# Homo sapiens VCAM1 – Vascular cell adhesion protein 1

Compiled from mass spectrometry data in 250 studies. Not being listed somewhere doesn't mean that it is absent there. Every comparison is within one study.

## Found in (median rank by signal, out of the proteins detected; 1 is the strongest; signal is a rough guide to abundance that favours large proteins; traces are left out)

* renal proximal tubular epithelial cells (Homo sapiens with BK polyomavirus)  rank 290 of 7500 (1 study)
* SW1710 cells  rank 170 of 2500 (1 study)
* renal proximal tubular epithelial cells  rank 310 of 7500 (1 study)
* proximal tubular epithelial cells  rank 420 of 6400 (1 study)
* iris  rank 330 of 2800 (1 study)
* astrocytes (Homo sapiens with Human immunodeficiency virus 1 with Severe acute respiratory syndrome coronavirus 2)  rank 480 of 5600 (1 study)
* amniotic fluid  rank 300 of 1700 (2 studies, 190 to 400)
* urine  rank 230 of 900 (13 studies, middle half 140 to 300)
* astrocytes (Homo sapiens with Severe acute respiratory syndrome coronavirus 2)  rank 600 of 5600 (1 study)
* PEO1 cells  rank 680 of 6300 (1 study)
* synovial fluid  rank 210 of 490 (1 study)
* synovial membrane  rank 810 of 7000 (1 study)
* cerebrospinal fluid  rank 320 of 860 (22 studies, middle half 280 to 380)
* aqueous humor  rank 460 of 1500 (2 studies, 370 to 560)
* OV231 cells  rank 1000 of 7200 (1 study)
* blood plasma  rank 280 of 520 (18 studies, middle half 230 to 320)
* cholangiocytes  rank 1100 of 7500 (1 study)
* blood serum  rank 260 of 450 (13 studies, middle half 250 to 300)
* vitreous humor  rank 320 of 640 (1 study)
* MRC-5 cells  rank 1000 of 5900 (1 study)
* pleura  rank 1000 of 5500 (1 study)
* follicular fluid  rank 430 of 980 (1 study)
* Caki-1 cells  rank 700 of 2200 (1 study)
* lymph node perfusate  rank 590 of 1500 (1 study)
* bone marrow mesenchymal stromal cells  rank 1100 of 4800 (2 studies, 710 to 1600)
* myotubes  rank 1200 of 4800 (1 study)
* kidney  rank 1200 of 4500 (3 studies, 800 to 2000)
* surgical drain fluid  rank 760 of 1700 (1 study)
* induced hepatocytes  rank 1400 of 5900 (1 study)
* blood  rank 580 of 950 (1 study)
* oral squamous cell carcinoma  rank 1300 of 4600 (1 study)
* astrocytes  rank 1400 of 5600 (1 study)
* skeletal muscle fibers  rank 1100 of 3200 (1 study)
* OVCAR-3 cells  rank 1700 of 7300 (1 study)
* carotid atherosclerotic plaque  rank 1300 of 4400 (1 study)
* osteoblasts  rank 1700 of 7100 (1 study)
* bone marrow stromal cells  rank 1100 of 2800 (2 studies, 410 to 1800)
* tonsil  rank 1500 of 5000 (1 study)
* heart  rank 1100 of 2800 (1 study)
* drain fluid  rank 850 of 1500 (1 study)
* DKFZ-BT66 cells  rank 1700 of 5700 (1 study)
* iPSC-derived cardioids  rank 1500 of 4600 (1 study)
* stem cell-derived cardiomyocyte aggregates  rank 1500 of 4000 (1 study)
* granulosa cells  rank 1600 of 4600 (3 studies, 980 to 2600)
* synovial fibroblasts  rank 1500 of 4100 (2 studies, 700 to 2300)
* vertebra  rank 1900 of 5700 (1 study)
* MRC-5 cells (Homo sapiens with Simian adenovirus Y25 with Severe acute respiratory syndrome coronavirus 2)  rank 2000 of 5900 (1 study)
* CD4+CCR6+ T cells  rank 1900 of 5000 (1 study)
* pericytes (Homo sapiens with Severe acute respiratory syndrome coronavirus 2)  rank 2200 of 6500 (1 study)
* bone marrow mesenchymal progenitor cells  rank 1600 of 3500 (1 study)
* cancer-associated fibroblasts  rank 2300 of 6700 (2 studies, 370 to 4200)
* cartilage chondrocytes  rank 1600 of 3100 (1 study)
* skull  rank 1800 of 4200 (2 studies, 1600 to 2000)
* pericytes (Homo sapiens with Human immunodeficiency virus 1 with Severe acute respiratory syndrome coronavirus 2)  rank 2300 of 6500 (1 study)
* bile duct  rank 1900 of 4600 (1 study)
* cardiac organoids  rank 2200 of 5200 (2 studies, 1700 to 2700)
* carotid artery  rank 1400 of 2200 (1 study)
* tumor pericytes  rank 2400 of 5600 (1 study)
* A-498 cells  rank 1800 of 3300 (1 study)
* aortic valve  rank 2000 of 3800 (1 study)
* kidney cortex  rank 2500 of 6200 (1 study)
* DKFZ-BT40 cells  rank 2400 of 5600 (1 study)
* pericytes  rank 2600 of 6500 (1 study)
* meninges  rank 1900 of 3100 (1 study)
* spleen  rank 1900 of 3200 (1 study)
* WI-38 cells  rank 1700 of 2500 (1 study)
* pelvis  rank 2500 of 5400 (1 study)
* pancreatic islets  rank 2400 of 4700 (1 study)
* cytotrophoblast progenitor cells  rank 1900 of 2900 (1 study)
* pancreatic tumor  rank 3200 of 8200 (2 studies, 2200 to 4200)
* cardiac microtissue  rank 2000 of 3300 (1 study)
* HSMM-C3 cells  rank 2300 of 4100 (1 study)
* olfactory mucosa  rank 2100 of 3300 (1 study)
* lung tumor  rank 3200 of 6800 (2 studies, 3000 to 3400)
* iPSC-derived cardiomyocytes  rank 3100 of 6300 (4 studies, 1600 to 5400)
* placenta barrier model  rank 3300 of 7000 (1 study)
* mammary xenograft tumor (Homo sapiens with Mus musculus)  rank 3600 of 8300 (1 study)
* bone marrow plasma cells  rank 3100 of 5900 (1 study)
* breast  rank 3400 of 7300 (1 study)
* femoral artery  rank 2400 of 3600 (1 study)
* HFF-1 cells  rank 2600 of 4000 (1 study)
* endometrium  rank 2600 of 4000 (1 study)
* nasal mucosa  rank 2700 of 4000 (1 study)
* kidney tubular epithelial cells  rank 4100 of 9200 (1 study)
* SK-N-SH cells (Homo sapiens with Severe acute respiratory syndrome coronavirus 2)  rank 2900 of 4600 (1 study)
* cerebral organoids  rank 3400 of 6100 (1 study)
* midbrain organoids  rank 3400 of 6300 (1 study)
* kidney tubulointerstitium  rank 3700 of 6800 (1 study)
* cortical organoids  rank 3500 of 6100 (1 study)
* exocrine pancreas parenchyma  rank 3500 of 5900 (1 study)
* Huh7 cells  rank 4300 of 9000 (4 studies, 850 to 5700)
* iPSC-derived astrocytes  rank 3800 of 6800 (3 studies, 2000 to 4600)
* ovarian tumor  rank 4200 of 8100 (2 studies, 3500 to 4900)
* liver  rank 4000 of 7000 (3 studies, 2600 to 4400)
* iPSC-derived dopaminergic neurons  rank 4500 of 8800 (1 study)
* CD8+ CAR-T cells  rank 3900 of 6400 (1 study)
* SUM159PT cells  rank 3500 of 5300 (1 study)
* HUVEC  rank 4500 of 8500 (1 study)
* iPSC-derived neural cells  rank 4500 of 8300 (1 study)
* glioblastoma  rank 4500 of 8300 (2 studies, 3900 to 5200)
* endothelial colony forming cells  rank 4700 of 8300 (1 study)
* liver endothelial cells  rank 4700 of 8400 (1 study)
* LPS141 cells  rank 4200 of 6600 (1 study)
* colorectal tumor  rank 5100 of 10000 (1 study)
* vertebra bone marrow  rank 3800 of 5400 (1 study)
* melanoma  rank 4400 of 7400 (2 studies)
* articular chondrocytes  rank 4400 of 7200 (1 study)
* lentoid bodies  rank 4900 of 8700 (1 study)
* liver metastasis  rank 4500 of 7000 (1 study)
* thoracic aorta  rank 4500 of 6800 (1 study)
* metastatic pancreatic ductal adenocarcinoma tumor  rank 4600 of 7000 (1 study)
* PSN1 cells  rank 5400 of 8900 (1 study)
* LM2 cells  rank 4900 of 7100 (1 study)
* kidney endothelial cells  rank 5400 of 8500 (1 study)
* aortic endothelial cells  rank 5700 of 8600 (1 study)
* lung endothelial cells  rank 5700 of 8500 (1 study)
* blood outgrowth endothelial cells  rank 5700 of 8300 (1 study)
* cardiac endothelial cells  rank 5800 of 8400 (1 study)
* brain endothelial cells  rank 5900 of 8500 (1 study)
* head and neck squamous cell carcinoma tumor  rank 6300 of 9200 (1 study)

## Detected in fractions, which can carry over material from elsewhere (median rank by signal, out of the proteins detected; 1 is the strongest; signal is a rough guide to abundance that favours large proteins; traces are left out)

* trophectoderm stem cells, cell surface  rank 21 of 1000 (1 study)
* mesenchymal stromal cells, extracellular vesicles  rank 100 of 2200 (1 study)
* cerebrospinal fluid, depleted of abundant proteins  rank 99 of 1500 (2 studies, 69 to 130)
* bone marrow mesenchymal stromal cells, culture medium  rank 130 of 1900 (1 study)
* iPSC-derived astrocytes, culture medium  rank 170 of 3100 (1 study)
* blood plasma, depleted of abundant proteins  rank 160 of 1000 (13 studies, middle half 120 to 210)
* amniotic fluid, depleted of abundant proteins (Homo sapiens with Human cytomegalovirus)  rank 170 of 960 (1 study)
* plasma cells, cell surface  rank 330 of 3500 (1 study)
* iPSC-derived cardiomyocytes, culture medium  rank 230 of 1500 (1 study)
* blood serum, depleted of abundant proteins  rank 200 of 1100 (5 studies, 130 to 300)
* trophectoderm stem cells, extracellular vesicles  rank 310 of 2300 (1 study)
* BJAB cells, cell surface  rank 260 of 940 (1 study)
* iPSC-derived astrocytes, extracellular vesicles  rank 440 of 2700 (1 study)
* cancer-associated fibroblasts, culture medium  rank 550 of 4100 (1 study)
* pancreatic stellate cells, cell surface  rank 370 of 1800 (1 study)
* trophectoderm stem cells, nanovesicles  rank 460 of 2100 (1 study)
* 3D bone model, culture medium  rank 530 of 2300 (1 study)
* pancreatic cancer cell lines, culture medium  rank 770 of 4100 (1 study)
* stem cells from human exfoliated deciduous teeth, culture medium  rank 570 of 2100 (1 study)
* dental pulp stem cells, culture medium  rank 590 of 2300 (1 study)
* ascites, extracellular vesicles  rank 650 of 2400 (2 studies, 430 to 880)
* colorectal cancer cell lines, culture medium  rank 1000 of 4100 (1 study)
* lung cancer cell lines, culture medium  rank 1200 of 4100 (1 study)
* glioblastoma cells, mitochondria-associated membranes  rank 2000 of 7500 (1 study)

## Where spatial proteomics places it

* plasma membrane  HFFF2 cells, fibroblasts, SGBS preadipocytes

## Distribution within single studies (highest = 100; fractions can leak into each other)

* central nervous system cancer cell lines 100, kidney cancer cell lines 28, autonomic ganglia cancer cell lines 16, bone cancer cell lines 7, down to thyroid cancer cells 3
* HCC1187 cells 100, BT-549 cells 16, HCC1937 cells 14, HCC1569 cells 13, down to SK-BR-3 cells 9
* A375 cells 100, SH-4 cells 91, SK-MEL-1 cells 36, SK-MEL-3 cells 12, down to RPMI-7951 cells 9
* fractions of trophectoderm stem cells: extracellular vesicles 100, nanovesicles 52, whole 6
* stromal vascular fraction 100, white adipose tissue 55
* PH5CH hepatocytes 100, SNU-387 cells 78, Huh7 cells 68, HLF cells 43, down to PLC/PRF/5 cells 3
* PH5CH-LTm cells 100, PH5CH cells 78, SNU-387 cells 60, Huh7 cells 54, down to PLC/PRF/5 cells 2
* fractions of blood plasma: depleted of abundant proteins 100, whole 32, extracellular vesicles 26
* GIN28 cells membranes 100, GIN8 cells membranes 8

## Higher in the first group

* inflammatory cytokines (TNF-alpha, IL-6, sIL-6R) vs untreated, in culture medium of human articular cartilage explants: 37-fold (n=3, technical repeats)
* cytokines plus injury vs untreated, in culture medium of human articular cartilage explants: 9.2-fold (n=3, technical repeats)
* SARS-CoV-2 infection vs mock, in primary human brain astrocytes cultured from healthy cortical tissue: 2.7-fold (n=3)
* HIV-1 and SARS-CoV-2 co-infection vs mock, in primary human brain astrocytes cultured from healthy cortical tissue: 3.3-fold (n=3)
* COVID-19 pneumonia vs healthy donors, in Top14 abundant-protein-depleted blood plasma from adult humans: 5.1-fold (n=10)
* preterm vs term birth, on day 1 of life, in circulating extracellular vesicles from blood plasma of preterm neonates vs circulating extracellular vesicles from blood plasma of term neonates: 1.9-fold (n=5)
* ARDS vs healthy controls, in serum from human adults: 2.6-fold (n=5)
* IFN-gamma vs untreated, in concentrated conditioned medium of human bone marrow-derived multipotent stromal cells cultured in serum-free medium: 2.4-fold (n=4)
* CHIR99021 plus IFN-gamma vs untreated, in concentrated conditioned medium of human bone marrow-derived multipotent stromal cells cultured in serum-free medium: 1.6-fold (n=4)
* day 120 vs day 0 of differentiation, in human cerebral organoids derived from stem cells: 2.5-fold (n=4)
* cortical organoids (IDMA medium) vs undifferentiated iPSCs, in 10-week cortical organoids differentiated from human induced pluripotent stem cells vs human induced pluripotent stem cells (UCLiOO017-A-1 line): quantified only in IDMA organoid (n=3)
* LIN28B siRNA vs non-targeting control siRNA, in human Daoy medulloblastoma cells: 1.6-fold (n=3)
* gefitinib-resistant HCC827/GR vs parental HCC827, in human HCC827 lung adenocarcinoma cells: quantified only in GR resistant (n=3)
* induced hepatocytes vs iPSCs, both control, in induced hepatocytes differentiated from human iPSCs in culture vs human induced pluripotent stem cells: quantified only in iHep control (n=5)
* Ngn2-induced neurons (18 days) vs hiPSCs, in human hiPSC-derived Ngn2-induced neurons vs human hiPSCs: 2.8-fold (n=2)
* TNFα and IL-1β stimulation (14 days) vs unstimulated, in small extracellular vesicles from the supernatant of human iPSC-derived astrocytes: 7.1-fold (n=5)
* day 60 vs day 5 of maturation, wild type, in human iPSC-derived cardiomyocytes: 4.7-fold (n=3)
* day 60 vs day 5 of maturation, cTnC D65A mutant, in human iPSC-derived cardiomyocytes: 42-fold (n=3)
* day 9 of differentiation vs day 0 iPSCs, in human Ff-I01 iPSCs differentiated into hepatocyte-like cells in 2D culture: 1.7-fold (n=3)
* day 11 of differentiation vs day 0 iPSCs, in human Ff-I01 iPSCs differentiated into hepatocyte-like cells in 2D culture: 13-fold (n=3)
* day 13 of differentiation vs day 0 iPSCs, in human Ff-I01 iPSCs differentiated into hepatocyte-like cells in 2D culture: 40-fold (n=3)
* day 17 of differentiation vs day 0 iPSCs, in human Ff-I01 iPSCs differentiated into hepatocyte-like cells in 2D culture: 150-fold (n=2)
* day 21 of differentiation vs day 0 iPSCs, in human Ff-I01 iPSCs differentiated into hepatocyte-like cells in 2D culture: 38-fold (n=3)
* hepatocellular carcinoma tumor vs adjacent non-tumor tissue, in liver tissue from patients with hepatocellular carcinoma: 2-fold (n=124)
* lymphocyte-rich hepatocellular carcinoma vs adjacent normal tissue, in formalin-fixed paraffin-embedded liver tissue from patients with hepatocellular carcinoma: 5.2-fold (n=13)
* lung tumor vs normal tumor-adjacent tissue, in lung tissue of non-small cell lung cancer patients: 2.1-fold (n=25)
* TNF (24 h) vs untreated, in cultured human lung microvascular endothelial cells: 5.8-fold (n=3)
* IFN-γ (24 h) vs no IFN-γ, both with negative control siRNA, in human NCI-H1944 lung adenocarcinoma cells: 2.6-fold (n=3)
* IFN-γ (48 h) vs no IFN-γ, both with negative control siRNA, in human NCI-H1944 lung adenocarcinoma cells: 2.2-fold (n=3)
* IFN-γ (24 h) vs no IFN-γ, both with PTP4A1 siRNA, in human NCI-H1944 lung adenocarcinoma cells: 2.5-fold (n=3)
* IFN-γ (48 h) vs no IFN-γ, both with PTP4A1 siRNA, in human NCI-H1944 lung adenocarcinoma cells: 2.3-fold (n=3)
* IL-1β priming vs unprimed, in conditioned medium of placenta-derived mesenchymal stromal cells from human donors: 2.1-fold (n=3)
* day 3 vs day 0 of neuronal induction, 2D culture, in human ReNcell neural stem cells differentiated into neurons: 4-fold (n=2)
* day 8 vs day 0 of neuronal induction, 2D culture, in human ReNcell neural stem cells differentiated into neurons: 13-fold (n=2)
* day 18 vs day 0 of neuronal induction, 2D culture, in human ReNcell neural stem cells differentiated into neurons: 5.9-fold (n=2)
* day 3 vs day 0 of neuronal induction, 3D culture, in human ReNcell neural stem cells differentiated into neurons: 4.4-fold (n=2); this study has 2 more such comparisons
* LPS + IFNγ (48 h) vs PBS control, in PMA-differentiated human THP-1 macrophages: 4.8-fold (n=4)
* 10 µM L41 (72 h) vs untreated, in human U251 glioblastoma cells: 5.5-fold (n=3)
* DYRK1A knockdown (doxycycline 72 h) vs same cells without doxycycline, in human U251 glioblastoma cells carrying doxycycline-inducible shRNA: 1.6-fold (n=3)
* recipients 4 weeks after transplantation vs donors before transplantation, in urine of people in living kidney transplantation: 4.8-fold (n=23)
* recipients 1 year after transplantation vs donors before transplantation, in urine of people in living kidney transplantation: 6.2-fold (n=4)
* reconditioning with whole blood vs decellularized, in tissue-engineered human veins: 3.2-fold (n=15)
* aging vs control, in human WI-38 fibroblast cells: 3-fold

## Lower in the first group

* HSL siRNA knockdown vs control GFP siRNA, in conditioned medium of human adipocytes differentiated in culture from adipose-derived stem cells: 1.7-fold (n=8)
* MIS-C fully recovered vs MIS-C acute stage, in blood plasma of children: 2.2-fold (n=8)
* 3 months after liposomal amphotericin B treatment vs active disease before treatment, in plasma-derived extracellular vesicles from patients with visceral leishmaniasis: 2.3-fold (n=3, technical repeats)
* 12 months of age vs 3 months of age, in serum from infants in a mother-infant cohort: 2.5-fold (n=22)
* triple-negative breast tumor vs matched adjacent non-tumor tissue, in surgically resected breast tissue from patients with triple-negative breast cancer: 2.5-fold (n=9)
* leakage vs no leakage on postoperative day 4, in postoperative abdominal drain fluid of patients after gastrointestinal surgery, postoperative day 4: 1.7-fold (n=8)
* replicative senescent vs proliferative, in NP-40-soluble fraction of human IMR90 lung fibroblasts: 1.6-fold (n=4)
* Inflachromene (5 days) vs untreated, in proliferative early-passage human IMR90 lung fibroblasts: 5-fold (n=3)
* TGF-β for 48 h (samples labelled tgfb_1ug) vs untreated, in primary human kidney proximal tubular epithelial cells (hTECs) expanded in culture: 1.5-fold (n=3)
* TGF-β for 48 h (samples labelled tgfb_2ug) vs untreated, in primary human kidney proximal tubular epithelial cells (hTECs) expanded in culture: 1.5-fold (n=3)
* palbociclib (7 days) vs DMSO, in serum-free culture medium of human MDA-MB-231 breast cancer cells: 1.6-fold (n=3)
* MZ1-resistant vs parental, in human SUM159 breast cancer cells: quantified only in parental (n=4)
* postoperative leakage vs no leakage, day 3 after surgery, in postoperative abdominal drain fluid from patients after pancreatic surgery: 1.9-fold (n=14)
* 2-bromopalmitate vs DMSO vehicle, in PMA-differentiated human THP-1 macrophages stimulated with LPS and IFNγ for 3 h: 2.4-fold (n=3)

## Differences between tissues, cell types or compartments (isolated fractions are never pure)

* CAF secretome vs colorectal cancer cell secretome, in Homo sapiens culture medium: 1.9-fold higher (n=9)
* isolated cerebral vessels vs bulk cortical tissue, in cortical brain tissue of healthy adult humans: 9.6-fold higher (n=4)
* extracellular vesicles vs input CSF, in Homo sapiens cerebrospinal fluid: 2.2-fold lower (n=2, technical repeats)
* HepG2 cells vs PH5CH hepatocytes, in Homo sapiens: 4.7-fold lower (n=3)
* HLE cells vs PH5CH hepatocytes, in Homo sapiens: 2.5-fold lower (n=3)
* subacromial bursa vs supraspinatus tendon, in Homo sapiens: 1.5-fold lower (n=7)
* synovial fluid vs blood plasma, in Homo sapiens: 3.1-fold higher (n=9)
* extruded nanovesicles vs whole cell lysate, in Homo sapiens trophectoderm stem cells: 7.8-fold higher (n=5)
* extracellular vesicles vs whole cell lysate, in Homo sapiens trophectoderm stem cells: 19-fold higher (n=6)
* whole adipose tissue vs stromal vascular fraction, in Homo sapiens: 1.6-fold lower (n=7)